== Acyl-CoA-binding protein (DBI) in Canis lupus ==

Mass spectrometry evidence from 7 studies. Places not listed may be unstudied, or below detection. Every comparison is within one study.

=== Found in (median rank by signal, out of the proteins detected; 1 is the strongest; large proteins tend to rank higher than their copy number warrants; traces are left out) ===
* endothelial colony-forming cells  rank 210 of 7200 (1 study)
* cerebrospinal fluid  rank 120 of 1000 (1 study)
* MDCK cells (Canis lupus familiaris with Influenza A virus)  rank 170 of 1300 (1 study)
* MDCK cells  rank 190 of 690 (2 studies, 130 to 240)
* SI-6 cells (Canis lupus familiaris with Influenza A virus)  rank 330 of 1300 (1 study)

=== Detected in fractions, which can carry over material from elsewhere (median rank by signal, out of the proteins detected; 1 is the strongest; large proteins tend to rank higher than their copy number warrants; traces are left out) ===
* distal colon, mucus  rank 170 of 3600 (1 study)
* cecum, mucus  rank 170 of 2700 (1 study)
* proximal colon, mucus  rank 200 of 3200 (1 study)
* cerebrospinal fluid, depleted of abundant proteins  rank 120 of 1100 (1 study)
* cerebrospinal fluid, extracellular vesicles  rank 140 of 1300 (1 study)
* duodenum, mucus  rank 230 of 3300 (1 study)
* MDCK cells, extracellular vesicles  rank 130 of 570 (1 study)
* jejunum, mucus  rank 320 of 3500 (1 study)
* ileum, mucus  rank 310 of 3100 (1 study)

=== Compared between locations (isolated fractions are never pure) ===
* pooled cerebrospinal fluid from dogs | SEC fraction 3 vs SEC fraction 5 | 7.7× higher (n=3)